**Protein content of human HCT116 colon cancer cells under BSA vehicle (rows 1–320 of 5448)**

HCT116 is a human colorectal cancer cell line that the study treats as more mesenchymal-like. These cells received fatty-acid-free bovine serum albumin for 24 h, which serves as the vehicle control for palmitic acid treatment. Whole-cell lysates were measured.

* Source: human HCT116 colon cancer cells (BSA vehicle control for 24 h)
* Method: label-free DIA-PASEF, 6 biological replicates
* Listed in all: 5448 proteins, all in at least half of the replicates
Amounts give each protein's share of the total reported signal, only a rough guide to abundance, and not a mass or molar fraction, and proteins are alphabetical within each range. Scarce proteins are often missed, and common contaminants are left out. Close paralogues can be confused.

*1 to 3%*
gene name	description
ACTB/ACTG1	Actin, cytoplasmic 1
ACTBL2	Beta-actin-like protein 2
GAPDH	Glyceraldehyde-3-phosphate dehydrogenase
H2AC21	Histone H2A type 2-B
H2BC12/H2BC12L/H2BC5/…	Histone H2B type 1-K
H4C1	Histone H4
HSP90AA1	Heat shock protein HSP 90-alpha
HSP90AB1	Heat shock protein HSP 90-beta

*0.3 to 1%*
gene name	protein name
ANXA2	Annexin A2
EEF1A1	Elongation factor 1-alpha 1
EEF2	Elongation factor 2
ENO1	Alpha-enolase
EZR	Ezrin
H1-2/H1-4/H1-3	Histone H1.2
H2AC11/H2AC7/H2AC12/…	Histone H2A type 1
H3-7	Histone H3-7
HSP90B1	Endoplasmin
HSPA5	Endoplasmic reticulum chaperone BiP
HSPA8	Heat shock cognate 71 kDa protein
KRT8	Keratin, type II cytoskeletal 8
LDHA	L-lactate dehydrogenase A chain
LDHB	L-lactate dehydrogenase B chain
NCL	Nucleolin
NME2	Nucleoside diphosphate kinase B
PKM	Pyruvate kinase PKM
PPIA	Peptidyl-prolyl cis-trans isomerase A
PRDX1	Peroxiredoxin-1
RPL23A	Large ribosomal subunit protein uL23
RPL27A	Large ribosomal subunit protein uL15
TRAP1	Heat shock protein 75 kDa, mitochondrial
TUBA1C	Tubulin alpha-1C chain
TUBA4A	Tubulin alpha-4A chain
TUBB	Tubulin beta chain
TUBB6	Tubulin beta-6 chain
YWHAE	14-3-3 protein epsilon
YWHAZ	14-3-3 protein zeta/delta

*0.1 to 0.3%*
gene	protein name
ACTN4	Alpha-actinin-4
AHCY	Adenosylhomocysteinase
AHNAK	Neuroblast differentiation-associated protein AHNAK
ALDOA	Fructose-bisphosphate aldolase A
ANXA1	Annexin A1
ANXA5	Annexin A5
ARF5	ADP-ribosylation factor 5
ARHGDIA	Rho GDP-dissociation inhibitor 1
ARMC10	Armadillo repeat-containing protein 10
ATP5F1A	ATP synthase F(1) complex subunit alpha, mitochondrial
ATP5F1B	ATP synthase F(1) complex subunit beta, mitochondrial
C1QBP	Complement component 1 Q subcomponent-binding protein, mitochondrial
CALM1/CALM2/CALM3	Calmodulin-1
CALR	Calreticulin
CCT3	T-complex protein 1 subunit gamma
CCT4	T-complex protein 1 subunit delta
CCT5	T-complex protein 1 subunit epsilon
CCT6A	T-complex protein 1 subunit zeta
CCT7	T-complex protein 1 subunit eta
CCT8	T-complex protein 1 subunit theta
CFL1	Cofilin-1
CLIC1	Chloride intracellular channel protein 1
CPOX	Oxygen-dependent coproporphyrinogen-III oxidase, mitochondrial
DDX39B	Spliceosome RNA helicase DDX39B
DDX5	Probable ATP-dependent RNA helicase DDX5
EEF1B2	Elongation factor 1-beta
EEF1D	Elongation factor 1-delta
EEF1G	Elongation factor 1-gamma
EIF4A1	Eukaryotic initiation factor 4A-I
EIF4A3	Eukaryotic initiation factor 4A-III
FASN	Fatty acid synthase
FUS	RNA-binding protein FUS
GSTP1	Glutathione S-transferase P
H2AZ2	Histone H2A.V
H2BC26	Histone H2B type 3-B
H3C1/H3-3A/H3-4/…	Histone H3.1
HMGB1	High mobility group protein B1
HNRNPA1	Heterogeneous nuclear ribonucleoprotein A1
HNRNPA2B1	Heterogeneous nuclear ribonucleoproteins A2/B1
HNRNPAB	Heterogeneous nuclear ribonucleoprotein A/B
HNRNPC	Heterogeneous nuclear ribonucleoproteins C1/C2
HNRNPD	Heterogeneous nuclear ribonucleoprotein D0
HNRNPK	Heterogeneous nuclear ribonucleoprotein K
HNRNPR	Heterogeneous nuclear ribonucleoprotein R
HNRNPU	Heterogeneous nuclear ribonucleoprotein U
HSP90AB2P	Putative heat shock protein HSP 90-beta 2
HSPA1A/HSPA1B	Heat shock 70 kDa protein 1A
HSPA1L	Heat shock 70 kDa protein 1-like
HSPA9	Stress-70 protein, mitochondrial
HSPD1	60 kDa heat shock protein, mitochondrial
HSPE1	10 kDa heat shock protein, mitochondrial
KRT18	Keratin, type I cytoskeletal 18
KRT19	Keratin, type I cytoskeletal 19
LMNA	Prelamin-A/C
MDH1	Malate dehydrogenase, cytoplasmic
MSN	Moesin
MT-CO2	Cytochrome c oxidase subunit 2
NACA	Nascent polypeptide-associated complex subunit alpha, muscle-specific form
NPM1	Nucleophosmin
P4HB	Protein disulfide-isomerase
PA2G4	Proliferation-associated protein 2G4
PABPC1	Polyadenylate-binding protein 1
PCBP2	Poly(rC)-binding protein 2
PCNA	Proliferating cell nuclear antigen
PFN1	Profilin-1
PGK1	Phosphoglycerate kinase 1
PHB1	Prohibitin 1
PHB2	Prohibitin-2
PPIB	Peptidyl-prolyl cis-trans isomerase B
PRDX2	Peroxiredoxin-2
PRDX6	Peroxiredoxin-6
PTMA	Prothymosin alpha
RAB10	Ras-related protein Rab-10
RACK1	Small ribosomal subunit protein RACK1
RAN	GTP-binding nuclear protein Ran
RPL10A	Large ribosomal subunit protein uL1
RPL11	Large ribosomal subunit protein uL5
RPL12	Large ribosomal subunit protein uL11
RPL13	Large ribosomal subunit protein eL13
RPL14	Large ribosomal subunit protein eL14
RPL15	Large ribosomal subunit protein eL15
RPL17	Large ribosomal subunit protein uL22
RPL18	Large ribosomal subunit protein eL18
RPL19	Large ribosomal subunit protein eL19
RPL21	Large ribosomal subunit protein eL21
RPL24	Large ribosomal subunit protein eL24
RPL26	Large ribosomal subunit protein uL24
RPL27	Large ribosomal subunit protein eL27
RPL3	Large ribosomal subunit protein uL3
RPL31	Large ribosomal subunit protein eL31
RPL34	Large ribosomal subunit protein eL34
RPL35	Large ribosomal subunit protein uL29
RPL38	Large ribosomal subunit protein eL38
RPL4	Large ribosomal subunit protein uL4
RPL6	Large ribosomal subunit protein eL6
RPL7	Large ribosomal subunit protein uL30
RPL7A	Large ribosomal subunit protein eL8
RPLP0	Large ribosomal subunit protein uL10
RPLP2	Large ribosomal subunit protein P2
RPS13	Small ribosomal subunit protein uS15
RPS14	Small ribosomal subunit protein uS11
RPS15A	Small ribosomal subunit protein uS8
RPS16	Small ribosomal subunit protein uS9
RPS18	Small ribosomal subunit protein uS13
RPS19	Small ribosomal subunit protein eS19
RPS2	Small ribosomal subunit protein uS5
RPS25	Small ribosomal subunit protein eS25
RPS27	Small ribosomal subunit protein eS27
RPS3	Small ribosomal subunit protein uS3
RPS3A	Small ribosomal subunit protein eS1
RPS4X	Small ribosomal subunit protein eS4, X isoform
RPS6	Small ribosomal subunit protein eS6
RPS8	Small ribosomal subunit protein eS8
RPS9	Small ribosomal subunit protein uS4
RPSA	Small ribosomal subunit protein uS2
S100A4	Protein S100-A4
S100A6	Protein S100-A6
SET	Protein SET
SLC25A3	Solute carrier family 25 member 3
SLC25A6	ADP/ATP translocase 3
SNRPB	Small nuclear ribonucleoprotein-associated proteins B and B'
SRSF3	Serine/arginine-rich splicing factor 3
ST13	Hsc70-interacting protein
STIP1	Stress-induced-phosphoprotein 1
TCP1	T-complex protein 1 subunit alpha
TKT	Transketolase
TPM3	Tropomyosin alpha-3 chain
TUBB3	Tubulin beta-3 chain
XRCC5	X-ray repair cross-complementing protein 5
XRCC6	X-ray repair cross-complementing protein 6
YBX1	Y-box-binding protein 1

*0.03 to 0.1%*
symbol	protein name
ABCE1	ATP-binding cassette sub-family E member 1
ACLY	ATP-citrate synthase
ACOT7	Cytosolic acyl coenzyme A thioester hydrolase
ANP32A	Acidic leucine-rich nuclear phosphoprotein 32 family member A
ANP32B	Acidic leucine-rich nuclear phosphoprotein 32 family member B
ANXA3	Annexin A3
ARF1	ADP-ribosylation factor 1
ASCC3	Activating signal cointegrator 1 complex subunit 3
ASNS	Asparagine synthetase [glutamine-hydrolyzing]
ATP1A1	Sodium/potassium-transporting ATPase subunit alpha-1
ATP5PO	ATP synthase peripheral stalk subunit OSCP, mitochondrial
BSG	Basigin
CACYBP	Calcyclin-binding protein
CANX	Calnexin
CAP1	Adenylyl cyclase-associated protein 1
CAPN1	Calpain-1 catalytic subunit
CAPZA1	F-actin-capping protein subunit alpha-1
CCT2	T-complex protein 1 subunit beta
CKB	Creatine kinase B-type
CLTC	Clathrin heavy chain 1
COX4I1	Cytochrome c oxidase subunit 4 isoform 1, mitochondrial
CSE1L	Exportin-2
CTNNA1	Catenin alpha-1
DDOST	Dolichyl-diphosphooligosaccharide--protein glycosyltransferase 48 kDa subunit
DDX21	Nucleolar RNA helicase 2
DDX23	Probable ATP-dependent RNA helicase DDX23
DEK	Protein DEK
DHX9	ATP-dependent RNA helicase A
EIF3A	Eukaryotic translation initiation factor 3 subunit A
EIF3B	Eukaryotic translation initiation factor 3 subunit B
EIF3C	Eukaryotic translation initiation factor 3 subunit C
EIF3K	Eukaryotic translation initiation factor 3 subunit K
EIF5A	Eukaryotic translation initiation factor 5A-1
EIF6	Eukaryotic translation initiation factor 6
ELAVL1	ELAV-like protein 1
FAU	Ubiquitin-like FUBI-ribosomal protein eS30 fusion protein
FBL	rRNA 2'-O-methyltransferase fibrillarin
FEN1	Flap endonuclease 1
FLNA	Filamin-A
FLNB	Filamin-B
FSCN1	Fascin
G3BP1	Ras GTPase-activating protein-binding protein 1
GLO1	Lactoylglutathione lyase
GNAS	Guanine nucleotide-binding protein G(s) subunit alpha isoforms XLas
GPI	Glucose-6-phosphate isomerase
GSTO1	Glutathione S-transferase omega-1
HMGA1	High mobility group protein HMG-I/HMG-Y
HNRNPA3	Heterogeneous nuclear ribonucleoprotein A3
HNRNPH1	Heterogeneous nuclear ribonucleoprotein H
HNRNPM	Heterogeneous nuclear ribonucleoprotein M
HSPA4	Heat shock 70 kDa protein 4
HSPB1	Heat shock protein beta-1
IMPDH2	Inosine-5'-monophosphate dehydrogenase 2
ITPRID2	Protein ITPRID2
KHDRBS1	KH domain-containing, RNA-binding, signal transduction-associated protein 1
KPNA2	Importin subunit alpha-1
KPNB1	Importin subunit beta-1
LARP1	La-related protein 1
LRPPRC	Leucine-rich PPR motif-containing protein, mitochondrial
LRRC59	Leucine-rich repeat-containing protein 59
LYN	Tyrosine-protein kinase Lyn
MAGEB2	Melanoma-associated antigen B2
MCM3	DNA replication licensing factor MCM3
MDH2	Malate dehydrogenase, mitochondrial
MRPL13	Large ribosomal subunit protein uL13m
MYH9	Myosin-9
MYL12B/MYL12A	Myosin regulatory light chain 12B
MYL6	Myosin light polypeptide 6
NAP1L1	Nucleosome assembly protein 1-like 1
NAP1L4	Nucleosome assembly protein 1-like 4
NONO	Non-POU domain-containing octamer-binding protein
NPEPPS	Puromycin-sensitive aminopeptidase
NQO1	NAD(P)H dehydrogenase [quinone] 1
NUP160	Nuclear pore complex protein Nup160
OLA1	Obg-like ATPase 1
PABPC4	Polyadenylate-binding protein 4
PAICS	Bifunctional phosphoribosylaminoimidazole carboxylase/phosphoribosylaminoimidazole succinocarboxamide synthetase
PARP1	Poly [ADP-ribose] polymerase 1
PCBP1	Poly(rC)-binding protein 1
PDIA3	Protein disulfide-isomerase A3
PDIA4	Protein disulfide-isomerase A4
PDLIM1	PDZ and LIM domain protein 1
PGAM1	Phosphoglycerate mutase 1
PGD	6-phosphogluconate dehydrogenase, decarboxylating
PHGDH	D-3-phosphoglycerate dehydrogenase
PLEC	Plectin
PPA1	Inorganic pyrophosphatase
PPP2R1A	Serine/threonine-protein phosphatase 2A 65 kDa regulatory subunit A alpha isoform
PRDX3	Thioredoxin-dependent peroxide reductase, mitochondrial
PSAT1	Phosphoserine aminotransferase
PSMA1	Proteasome subunit alpha type-1
PSMA7	Proteasome subunit alpha type-7
PSMC1	26S proteasome regulatory subunit 4
PSME1	Proteasome activator complex subunit 1
PTBP1	Polypyrimidine tract-binding protein 1
PYGL	Glycogen phosphorylase, liver form
QRSL1	Glutamyl-tRNA(Gln) amidotransferase subunit A, mitochondrial
RAB11A	Ras-related protein Rab-11A
RAB7A	Ras-related protein Rab-7a
RANBP1	Ran-specific GTPase-activating protein
RBBP7	Histone-binding protein RBBP7
RBMX	RNA-binding motif protein, X chromosome
RPL13A	Large ribosomal subunit protein uL13
RPL22	Large ribosomal subunit protein eL22
RPL22L1	Ribosomal protein eL22-like
RPL23	Large ribosomal subunit protein uL14
RPL29	Large ribosomal subunit protein eL29
RPL32	Large ribosomal subunit protein eL32
RPL35A	Large ribosomal subunit protein eL33
RPL36	Large ribosomal subunit protein eL36
RPL37A	Large ribosomal subunit protein eL43
RPL39/RPL39P5	Large ribosomal subunit protein eL39
RPL5	Large ribosomal subunit protein uL18
RPL8	Large ribosomal subunit protein uL2
RPL9	Large ribosomal subunit protein uL6
RPS10	Small ribosomal subunit protein eS10
RPS11	Small ribosomal subunit protein uS17
RPS12	Small ribosomal subunit protein eS12
RPS20	Small ribosomal subunit protein uS10
RPS24	Small ribosomal subunit protein eS24
RPS26	Small ribosomal subunit protein eS26
RPS27A	Ubiquitin-ribosomal protein eS31 fusion protein
RPS7	Small ribosomal subunit protein eS7
RSL1D1	Ribosomal L1 domain-containing protein 1
RUVBL1	RuvB-like 1
SAR1A	Small COPII coat GTPase SAR1A
SERBP1	SERPINE1 mRNA-binding protein 1
SFPQ	Splicing factor, proline- and glutamine-rich
SHMT2	Serine hydroxymethyltransferase, mitochondrial
SLC25A5	ADP/ATP translocase 2
SLC2A1	Solute carrier family 2, facilitated glucose transporter member 1
SNRPD3	Small nuclear ribonucleoprotein Sm D3
SRSF1	Serine/arginine-rich splicing factor 1
SRSF6	Serine/arginine-rich splicing factor 6
SRSF8	Serine/arginine-rich splicing factor 8
STXBP2	Syntaxin-binding protein 2
SYNCRIP	Heterogeneous nuclear ribonucleoprotein Q
TALDO1	Transaldolase
TFRC	Transferrin receptor protein 1
TPI1	Triosephosphate isomerase
TRIM28	Transcription intermediary factor 1-beta
TUBB4A	Tubulin beta-4A chain
TUFM	Elongation factor Tu, mitochondrial
U2AF2	Splicing factor U2AF 65 kDa subunit
UBA1	Ubiquitin-like modifier-activating enzyme 1
UBE2D3	Ubiquitin-conjugating enzyme E2 D3
VDAC1	Non-selective voltage-gated ion channel VDAC1
VDAC2	Non-selective voltage-gated ion channel VDAC2
WDHD1	WD repeat and HMG-box DNA-binding protein 1
YBX3	Y-box-binding protein 3
YWHAB	14-3-3 protein beta/alpha
YWHAG	14-3-3 protein gamma
YWHAH	14-3-3 protein eta

As expected for cultured cells, the top of the list is histones, translation factors, heat shock proteins, tubulins and glycolytic enzymes. Ezrin and keratin 8 are also among the most abundant proteins.